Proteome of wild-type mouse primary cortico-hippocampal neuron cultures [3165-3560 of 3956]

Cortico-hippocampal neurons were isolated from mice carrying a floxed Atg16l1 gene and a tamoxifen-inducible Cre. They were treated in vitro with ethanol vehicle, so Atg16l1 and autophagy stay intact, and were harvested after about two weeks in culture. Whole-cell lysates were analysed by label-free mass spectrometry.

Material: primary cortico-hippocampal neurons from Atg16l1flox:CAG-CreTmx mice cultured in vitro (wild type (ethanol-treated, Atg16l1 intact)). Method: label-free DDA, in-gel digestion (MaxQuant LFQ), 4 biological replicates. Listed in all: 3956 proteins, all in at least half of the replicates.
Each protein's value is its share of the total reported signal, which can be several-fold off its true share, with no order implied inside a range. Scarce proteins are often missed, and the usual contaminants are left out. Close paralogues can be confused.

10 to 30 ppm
- RIKEN cDNA 2410002F23 gene (2410002F23Rik)
- Arf-GAP with coiled-coil, ANK repeat and PH domain-containing protein 2 (Acap2)
- Peroxisomal acyl-coenzyme A oxidase 3 (Acox3)
- Delta-aminolevulinic acid dehydratase (Alad)
- Dolichyl-phosphate beta-glucosyltransferase (Alg5)
- Aldehyde oxidase 1 (Aox1)
- AP-1 complex subunit sigma-1A (Ap1s1)
- ADP-ribosylation factor-like protein 2 (Arl2)
- Aspartyl/asparaginyl beta-hydroxylase (Asph)
- Autophagy-related protein 9A (Atg9a)
- Brevican core protein (Bcan)
- Pre-mRNA-splicing factor SPF27 (Bcas2)
- BCAS3 microtubule associated cell migration factor (Bcas3)
- Cyclin-Y (Ccny)
- Cdc42 effector protein 1 (Cdc42ep1)
- Cadherin-11 (Cdh11)
- Chitinase domain-containing protein 1 (Chid1)
- CDGSH iron-sulfur domain-containing protein 2 (Cisd2)
- CCR4-NOT transcription complex subunit 9 (Cnot9)
- Cytochrome c oxidase assembly factor 3 homolog, mitochondrial (Coa3)
- Cordon-bleu protein-like 1 (Cobll1)
- Collagen alpha-1(VI) chain (Col6a1)
- COMM domain-containing protein 4 (Commd4)
- COMM domain-containing protein 8 (Commd8)
- Cytochrome c oxidase copper chaperone (Cox17)
- Capping protein-inhibiting regulator of actin dynamics (Cracd)
- Cyclic AMP-responsive element-binding protein 1 (Creb1)
- Cysteine and glycine-rich protein 2 (Csrp2)
- Beta-catenin-like protein 1 (Ctnnbl1)
- Disheveled-associated activator of morphogenesis 1 (Daam1)
- Nucleolar RNA helicase 2 (Ddx21)
- ATP-dependent RNA helicase DDX3Y (Ddx3y)
- Sphingolipid delta(4)-desaturase DES1 (Degs1)
- Dehydrogenase/reductase SDR family member 7B (Dhrs7b)
- ATP-dependent RNA helicase DHX29 (Dhx29)
- Dynein axonemal light chain 1 (Dnal1)
- tRNA-dihydrouridine(47) synthase [NAD(P)(+)]-like (Dus3l)
- Dual specificity tyrosine-phosphorylation-regulated kinase 1A (Dyrk1a)
- Evolutionarily conserved signaling intermediate in Toll pathway, mitochondrial (Ecsit)
- Endothelin receptor type B (Ednrb)
- Translation initiation factor eIF2B subunit delta (Eif2b4)
- ERO1-like protein alpha (Ero1a)
- Fas apoptotic inhibitory molecule 1 (Faim)
- Protein FAM234B (Fam234b)
- Protein FAM3C (Fam3c)
- Formin-2 (Fmn2)
- Follistatin-related protein 1 (Fstl1)
- Gamma-glutamylaminecyclotransferase (Ggact)
- Guanine nucleotide-binding protein subunit beta-4 (Gnb4)
- Golgi SNAP receptor complex member 2 (Gosr2)
- Alanine aminotransferase 2 (Gpt2)
- Glutamate receptor-interacting protein 1 (Grip1)
- Eukaryotic peptide chain release factor GTP-binding subunit ERF3B (Gspt2)
- Hydroxyacylglutathione hydrolase-like protein (Haghl)
- Hepatoma-derived growth factor-related protein 2 (Hdgfl2)
- Heat shock 70 kDa protein 14 (Hspa14)
- Intraflagellar transport protein 122 homolog (Ift122)
- Inosine-5'-monophosphate dehydrogenase 1 (Impdh1)
- Iron-sulfur cluster assembly 2 homolog, mitochondrial (Isca2)
- Katanin p80 WD40 repeat-containing subunit B1 (Katnb1)
- Potassium channel tetramerisation domain containing 17 (Kctd17)
- Ragulator complex protein LAMTOR2 (Lamtor2)
- Hormone-sensitive lipase (Lipe)
- Lipase maturation factor 2 (Lmf2)
- Lipoprotein lipase (Lpl)
- Lysophospholipase-like protein 1 (Lyplal1)
- Mitogen-activated protein kinase kinase kinase kinase 5 (Map4k5)
- Mitogen-activated protein kinase 8 (Mapk8)
- Serine/threonine-protein kinase MARK1 (Mark1)
- Membrane-bound glycerophospholipid O-acyltransferase 2 (Mboat2)
- Mitofusin-1 (Mfn1)
- E3 ubiquitin-protein ligase MGRN1 (Mgrn1)
- Protein MIX23 (Mix23)
- Membrane protein MLC1 (Mlc1)
- Mannosyl-oligosaccharide glucosidase (Mogs)
- Large ribosomal subunit protein uL1m (Mrpl1)
- Large ribosomal subunit protein uL13m (Mrpl13)
- Large ribosomal subunit protein uL18m (Mrpl18)
- Large ribosomal subunit protein bL19m (Mrpl19)
- Large ribosomal subunit protein bL21m (Mrpl21)
- Large ribosomal subunit protein uL24m (Mrpl24)
- Large ribosomal subunit protein uL4m (Mrpl4)
- Large ribosomal subunit protein mL41 (Mrpl41)
- Small ribosomal subunit protein uS11m (Mrps11)
- Small ribosomal subunit protein mS40 (Mrps18b)
- Large ribosomal subunit protein mL65 (Mrps30)
- E3 ubiquitin-protein ligase MYCBP2 (Mycbp2)
- NAC-alpha domain-containing protein 1 (Nacad)
- Nuclear cap-binding protein subunit 2 (Ncbp2)
- SH2/SH3 adapter protein Nck1 (Nck1)
- Protein kinase C-binding protein NELL2 (Nell2)
- FMR1-interacting protein NUFIP2 (Nufip2)
- Protein odr-4 homolog (Odr4)
- Optic atrophy 3 protein homolog (Opa3)
- Oxysterol-binding protein-related protein 11 (Osbpl11)
- Oxysterol-binding protein-related protein 9 (Osbpl9)
- Mitochondrial inner membrane protein OXA1L (Oxa1l)
- Oxidoreductase NAD-binding domain-containing protein 1 (Oxnad1)
- Phosphofurin acidic cluster sorting protein 2 (Pacs2)
- cAMP and cAMP-inhibited cGMP 3',5'-cyclic phosphodiesterase 10A (Pde10a)
- Retinal rod rhodopsin-sensitive cGMP 3',5'-cyclic phosphodiesterase subunit delta (Pde6d)
- [Pyruvate dehydrogenase (acetyl-transferring)] kinase isozyme 1, mitochondrial (Pdk1)
- PDZ and LIM domain protein 7 (Pdlim7)
- 3-phosphoinositide-dependent protein kinase 1 (Pdpk1)
- Proline-, glutamic acid- and leucine-rich protein 1 (Pelp1)
- PiggyBac transposable element-derived protein 5 (Pgbd5)
- Phosphorylase b kinase regulatory subunit beta (Phkb)
- Pleckstrin homology-like domain family B member 1 (Phldb1)
- GPI-anchor transamidase (Pigk)
- Phospholipid phosphatase-related protein type 2 (Plppr2)
- Patatin-like phospholipase domain-containing protein 6 (Pnpla6)
- Protein O-linked-mannose beta-1,4-N-acetylglucosaminyltransferase 2 (Pomgnt2)
- Ppfia1 protein (Ppfia1)
- Serine/threonine-protein phosphatase 2A 55 kDa regulatory subunit B delta isoform (Ppp2r2d)
- Serine/threonine-protein phosphatase 6 regulatory subunit 1 (Ppp6r1)
- Serine/threonine-protein phosphatase 6 regulatory subunit 2 (Ppp6r2)
- 5'-AMP-activated protein kinase subunit beta-1 (Prkab1)
- Protein kinase C iota type (Prkci)
- Serine/threonine-protein kinase PRP4 homolog (Prp4k)
- Rab-like protein 6 (Rabl6)
- RAF proto-oncogene serine/threonine-protein kinase (Raf1)
- RAS protein activator like 2 (Rasal2)
- Rabenosyn-5 (Rbsn)
- RalBP1-associated Eps domain-containing protein 1 (Reps1)
- Transcription factor RFX3 (Rfx3)
- Roundabout homolog 2 (Robo2)
- Replication protein A 32 kDa subunit (Rpa2)
- Replication protein A 14 kDa subunit (Rpa3)
- Ribosomal protein S6 kinase alpha-3 (Rps6ka3/Rps6ka1)
- RUN domain-containing protein 3A (Rundc3a)
- Protein S100 (S100a1)
- Sodium channel regulatory subunit beta-2 (Scn2b)
- Succinate dehydrogenase assembly factor 2, mitochondrial (Sdhaf2)
- Signal peptidase complex catalytic subunit SEC11C (Sec11c)
- Semaphorin-3C (Sema3c)
- Splicing factor 3B subunit 4 (Sf3b4)
- Protein Shroom3 (Shroom3)
- Sodium-driven chloride bicarbonate exchanger (Slc4a10)
- Mothers against decapentaplegic homolog 2 (Smad2)
- SNARE-associated protein Snapin (Snapin)
- Squalene monooxygenase (Sqle)
- SLIT-ROBO Rho GTPase-activating protein 1 (Srgap1)
- Serine/threonine-protein kinase 38 (Stk38)
- Transforming acidic coiled-coil-containing protein 1 (Tacc1)
- TAF15 RNA polymerase II, TATA box binding protein (TBP)-associated factor (Taf15)
- TBC domain-containing protein kinase-like protein (Tbck)
- Transmembrane protein 263 (Tmem263)
- Tumor necrosis factor alpha-induced protein 8 (Tnfaip8)
- Trafficking protein particle complex 8 (Trappc8)
- TP53-regulated inhibitor of apoptosis 1 (Triap1)
- Tripartite motif-containing protein 67 (Trim67)
- E3 ubiquitin-protein ligase TRIP12 (Trip12)
- Tuberin (Tsc2)
- Alpha-taxilin (Txlna)
- Ubiquitin-like protein 7 (Ubl7)
- Regulator of nonsense transcripts 2 (Upf2)
- Ubiquitin carboxyl-terminal hydrolase 39 (Usp39)
- Intermembrane lipid transfer protein VPS13C (Vps13c)
- WASH complex subunit 1 (Washc1)
- WD repeat-containing protein 35 (Wdr35)
- Exportin-T (Xpot)
- Zinc finger protein ZPR1 (Zpr1)

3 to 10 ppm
- Angio-associated migratory cell protein (Aamp)
- Tyrosine-protein kinase ABL2 (Abl2)
- Acyl-CoA dehydrogenase family member 10 (Acad10)
- Aminoacylase-1 (Acy1)
- AarF domain-containing protein kinase 1 (Adck1)
- Arf-GAP with GTPase, ANK repeat and PH domain-containing protein 1 (Agap1)
- A-kinase anchor protein 8 (Akap8)
- Aldehyde dehydrogenase, cytosolic 1 (Aldh1a7)
- Anaphase-promoting complex subunit 4 (Anapc4)
- Ankyrin repeat and sterile alpha motif domain-containing protein 1B (Anks1b)
- Anoctamin-6 (Ano6)
- Aminopeptidase N (Anpep)
- Rho GTPase-activating protein 17 (Arhgap17)
- Rho GTPase-activating protein 44 (Arhgap44)
- Rho guanine nucleotide exchange factor 11 (Arhgef11)
- ADP-ribosylation factor-like protein 5A (Arl5a)
- ADP-ribosylation factor-like protein 6 (Arl6)
- Beta-arrestin-2 (Arrb2)
- Ataxin-7-like protein 3B (Atxn7l3b)
- Late secretory pathway protein AVL9 homolog (Avl9)
- Beta-secretase 1 (Bace1)
- B-cell receptor-associated protein 29 (Bcap29)
- UPF0696 protein C11orf68 homolog (Bles03)
- Bone morphogenetic protein receptor type-2 (Bmpr2)
- Voltage-dependent calcium channel subunit alpha-2/delta-3 (Cacna2d3)
- Cytosolic arginine sensor for mTORC1 subunit 2 (Castor2)
- Caveolin-2 (Cav2)
- Caveolae-associated protein 3 (Cavin3)
- E3 ubiquitin-protein ligase CBL (Cbl)
- Copper chaperone for superoxide dismutase (Ccs)
- Macrosialin (Cd68)
- Ceramide transfer protein (Cert1)
- Centrin-2 (Cetn2)
- CDGSH iron-sulfur domain-containing protein 3, mitochondrial (Cisd3)
- H(+)/Cl(-) exchange transporter 6 (Clcn6)
- Methylosome subunit pICln (Clns1a)
- Lipid scramblase CLPTM1L (Clptm1l)
- Cap-specific mRNA (nucleoside-2'-O-)-methyltransferase 1 (Cmtr1)
- CCR4-NOT transcription complex subunit 2 (Cnot2)
- Collagen alpha-1(IV) chain (Col4a1)
- COMM domain-containing protein 10 (Commd10)
- COMM domain-containing protein 7 (Commd7)
- Cleavage and polyadenylation specificity factor subunit 2 (Cpsf2)
- Cellular retinoic acid-binding protein 1 (Crabp1)
- Cleavage stimulation factor subunit 3 (Cstf3)
- Cathepsin F (Ctsf)
- NADH-cytochrome b5 reductase 1 (Cyb5r1)
- Plasma membrane ascorbate-dependent reductase CYBRD1 (Cybrd1)
- Ubiquitin carboxyl-terminal hydrolase CYLD (Cyld)
- Disabled homolog 2 (Dab2)
- Probable ATP-dependent RNA helicase DDX23 (Ddx23)
- ATP-dependent RNA helicase DDX39A (Ddx39a)
- Diacylglycerol kinase epsilon (Dgke)
- Putative ATP-dependent RNA helicase DHX57 (Dhx57)
- GTP-binding protein Di-Ras2 (Diras2)
- DIS3-like exonuclease 2 (Dis3l2)
- Dedicator of cytokinesis protein 11 (Dock11)
- Dedicator of cytokinesis protein 9 (Dock9)
- Dipeptidyl peptidase 2 (Dpp7)
- Protein C-mannosyl-transferase DPY19L1 (Dpy19l1)
- Dynein light chain Tctex-type 3 (Dynlt3)
- EEF1A lysine methyltransferase 2 (Eef1akmt2)
- Elongation factor-like GTPase 1 (Efl1)
- Ephrin-B1 (Efnb1)
- Etoposide-induced protein 2.4 (Ei24)
- Eukaryotic translation initiation factor 4E type 2 (Eif4e2)
- Eukaryotic translation initiation factor 4E-binding protein 2 (Eif4ebp2)
- Protein 4.1 (Epb41)
- Bifunctional epoxide hydrolase 2 (Ephx2)
- Erlin-1 (Erlin1)
- Estrogen receptor (Esr1)
- Protein FAM171A2 (Fam171a2)
- Protein FAM91A1 (Fam91a1)
- Fibroblast growth factor 1 (Fgf1)
- Fibromodulin (Fmod)
- UAP56-interacting factor (Fyttd1)
- Guanidinoacetate N-methyltransferase (Gamt)
- H/ACA ribonucleoprotein complex subunit 1 (Gar1)
- Metabotropic glutamate receptor 3 (Grm3)
- G-rich sequence factor 1 (Grsf1)
- Gasdermin-E (Gsdme)
- Glutathione S-transferase Mu 2 (Gstm2/Gstm4)
- Glutathione S-transferase theta-1 (Gstt1)
- 2-hydroxyacyl-CoA lyase 1 (Hacl1)
- Histone H2A type 1-P (Hist1h2ap/Hist1h2ao/Hist1h2an/…)
- Isoamyl acetate-hydrolyzing esterase 1 homolog (Iah1)
- Iduronate 2-sulfatase (Ids)
- Protein Red (Ik)
- 2-hydroxyacyl-CoA lyase 2 (Ilvbl)
- Inositol polyphosphate-5-phosphatase A (Inpp5a)
- Ubiquitin-like protein ISG15 (Isg15)
- Integrin alpha-7 (Itga7)
- Integrin beta-2 (Itgb2)
- BTB/POZ domain-containing protein KCTD4 (Kctd4)
- Kinesin light chain 4 (Klc4)
- Kelch-like protein 22 (Klhl22)
- Laminin subunit gamma-1 (Lamc1)
- Lysocardiolipin acyltransferase 1 (Lclat1)
- LEM domain-containing protein 2 (Lemd2)
- Phospholysine phosphohistidine inorganic pyrophosphate phosphatase (Lhpp)
- Low-density lipoprotein receptor-related protein 4 (Lrp4)
- U6 snRNA-associated Sm-like protein LSm6 (Lsm6)
- Tyrosine-protein kinase Lyn (Lyn)
- LysM and putative peptidoglycan-binding domain-containing protein 1 (Lysmd1)
- Mitogen-activated protein kinase 14 (Mapk14)
- Methyl-CpG-binding domain protein 3 (Mbd3)
- Cell surface glycoprotein MUC18 (Mcam)
- Alpha-1,6-mannosylglycoprotein 6-beta-N-acetylglucosaminyltransferase A (Mgat5)
- [F-actin]-monooxygenase MICAL3 (Mical3)
- MICOS complex subunit Mic10 (Micos10)
- Ubiquitin carboxyl-terminal hydrolase MINDY-1 (Mindy1)
- Large ribosomal subunit protein uL14m (Mrpl14)
- Large ribosomal subunit protein uL2m (Mrpl2)
- Large ribosomal subunit protein bL27m (Mrpl27)
- Large ribosomal subunit protein bL32m (Mrpl32)
- Large ribosomal subunit protein mL48 (Mrpl48)
- Small ribosomal subunit protein uS15m (Mrps15)
- Small ribosomal subunit protein uS2m (Mrps2)
- Small ribosomal subunit protein bS1m (Mrps28)
- Small ribosomal subunit protein mS34 (Mrps34)
- Protein misato homolog 1 (Msto1)
- Exosome RNA helicase MTR4 (Mtrex)
- Matrix-remodeling-associated protein 7 (Mxra7)
- Myosin-11 (Myh11)
- Myosin light chain 6B (Myl6b)
- Unconventional myosin-VIIa (Myo7a)
- Unconventional myosin-IXb (Myo9b)
- Peptide-N(4)-(N-acetyl-beta-glucosaminyl)asparagine amidase (Ngly1)
- GTPase NRas (Nras)
- 5'-nucleotidase domain containing 2 (Nt5dc2)
- Cytosolic Fe-S cluster assembly factor NUBP2 (Nubp2)
- Diphosphoinositol polyphosphate phosphohydrolase 2 (Nudt4)
- Nuclear pore complex protein Nup107 (Nup107)
- Nuclear pore complex protein Nup153 (Nup153)
- OCIA domain-containing protein 2 (Ociad2)
- Pannexin-1 (Panx1)
- Protein mono-ADP-ribosyltransferase PARP14 (Parp14)
- Protocadherin gamma-A4 (Pcdhga4)
- Pericentriolar material 1 protein (Pcm1)
- PDZ domain-containing protein 8 (Pdzd8)
- Protein pelota homolog (Pelo)
- Peroxisomal targeting signal 1 receptor (Pex5)
- Phosphatidylinositol 5-phosphate 4-kinase type-2 alpha (Pip4k2a)
- PITH domain-containing protein 1 (Pithd1)
- Plakophilin-4 (Pkp4)
- Inactive phospholipase C-like protein 1 (Plcl1)
- PI-PLC X domain-containing protein 3 (Plcxd3)
- DNA-directed RNA polymerase II subunit RPB3 (Polr2c)
- DNA-directed RNA polymerases I, II, and III subunit RPABC3 (Polr2h)
- Amidophosphoribosyltransferase (Ppat)
- Peptidyl-prolyl cis-trans isomerase E (Ppie)
- Peptidyl-prolyl cis-trans isomerase H (Ppih)
- Serine/threonine-protein phosphatase 2A 56 kDa regulatory subunit gamma isoform (Ppp2r5c)
- Serine/threonine-protein phosphatase 4 regulatory subunit 3A (Ppp4r3a)
- Serine/threonine-protein phosphatase 6 catalytic subunit (Ppp6c)
- 5'-AMP-activated protein kinase catalytic subunit alpha-2 (Prkaa2)
- Pre-mRNA-splicing factor 38A (Prpf38a)
- Proline rich 36 (Prr36)
- Tyrosine-protein phosphatase non-receptor type 12 (Ptpn12)
- 6-pyruvoyl tetrahydrobiopterin synthase (Pts)
- Uncharacterized protein FLJ45252 homolog (Q6PIU9)
- Ras-related protein Rab-24 (Rab24)
- Ras-related protein Rab-9B (Rab9b)
- Ran-binding protein 9 (Ranbp9)
- RNA-binding protein 15 (Rbm15)
- Retinol dehydrogenase 13 (Rdh13)
- Riboflavin kinase (Rfk)
- E3 ubiquitin-protein ligase RNF114 (Rnf114)
- Roundabout homolog 1 (Robo1)
- Replication protein A 70 kDa DNA-binding subunit (Rpa1)
- Store-operated calcium entry-associated regulatory factor (Saraf)
- Protein scribble homolog (Scrib)
- Serine dehydratase-like (Sdsl)
- Protein transport protein Sec61 subunit gamma (Sec61g)
- Neuroserpin (Serpini1)
- Signal-induced proliferation-associated 1-like protein 1 (Sipa1l1)
- Solute carrier family 22 member 23 (Slc22a23)
- Peroxisomal membrane protein PMP34 (Slc25a17)
- Proton-coupled zinc antiporter SLC30A9, mitochondrial (Slc30a9)
- Adenosine 3'-phospho 5'-phosphosulfate transporter 1 (Slc35b2)
- Zinc transporter SLC39A7 (Slc39a7)
- Sarcolemmal membrane-associated protein (Slmap)
- Mothers against decapentaplegic homolog 4 (Smad4)
- Vinexin (Sorbs3)
- Signal peptidase complex subunit 3 (Spcs3)
- Mitochondrial inner membrane m-AAA protease component paraplegin (Spg7)
- Sphingosine kinase 2 (Sphk2)
- SPRY domain-containing protein 7 (Spryd7)
- Splicing regulatory glutamine/lysine-rich protein 1 (Srek1)
- Signal transducing adapter molecule 2 (Stam2)
- StAR-related lipid transfer protein 5 (Stard5)
- Serine/threonine-protein kinase 24 (Stk24)
- Serine/threonine-protein kinase 4 (Stk4)
- Syntaxin-18 (Stx18)
- Synaptic vesicle glycoprotein 2C (Sv2c)
- Switch-associated protein 70 (Swap70)
- Nesprin-1 (Syne1)
- Synaptojanin-2-binding protein (Synj2bp)
- SUZ RNA-binding domain-containing (Szrd1)
- Transport and Golgi organization 2 homolog (Tango2)
- TBC1 domain family member 17 (Tbc1d17)
- Tudor and KH domain-containing protein (Tdrkh)
- tRNA (guanine(6)-N(2))-methyltransferase THUMP3 (Thumpd3)
- Cytotoxic granule associated RNA binding protein TIA1 (Tia1)
- Fructose-2,6-bisphosphatase TIGAR (Tigar)
- Mitochondrial import inner membrane translocase subunit Tim22 (Timm22)
- Mitochondrial import inner membrane translocase subunit Tim23 (Timm23)
- Metalloproteinase inhibitor 2 (Timp2)
- Transducin-like enhancer protein 3 (Tle3)
- Transmembrane protein 132B (Tmem132b)
- EKC/KEOPS complex subunit Tprkb (Tprkb)
- Trafficking protein particle complex subunit 12 (Trappc12)
- Trafficking protein particle complex subunit 13 (Trappc13)
- Trafficking protein particle complex subunit 9 (Trappc9)
- E3 ubiquitin-protein ligase TTC3 (Ttc3)
- Ubiquitin-conjugating enzyme E2 G1 (Ube2g1)
- Upstream-binding protein 1 (Ubp1)
- E3 ubiquitin-protein ligase UBR2 (Ubr2)
- E3 UFM1-protein ligase 1 (Ufl1)
- 2-hydroxyacylsphingosine 1-beta-galactosyltransferase (Ugt8)
- Protein unc-119 homolog B (Unc119b)
- Ubiquinol-cytochrome c reductase complex assembly factor 1 (Uqcc1)
- Cytochrome b-c1 complex subunit 9 (Uqcr10)
- Ubiquitin carboxyl-terminal hydrolase 19 (Usp19)
- Vacuolar protein sorting-associated protein 37B (Vps37b)
- Vacuolar protein sorting-associated protein 8 homolog (Vps8)
- Actin-binding protein WASF3 (Wasf3)
- WD repeat and FYVE domain-containing protein 3 (Wdfy3)
- WD repeat domain phosphoinositide-interacting protein 3 (Wdr45b)
- Protein KIBRA (Wwc1)
- Tyrosine-protein kinase Yes (Yes1)
- YLP motif-containing protein 1 (Ylpm1)
- Zinc finger protein 433 (Zfp433)
- Zinc finger ZZ-type and EF-hand domain-containing protein 1 (Zzef1)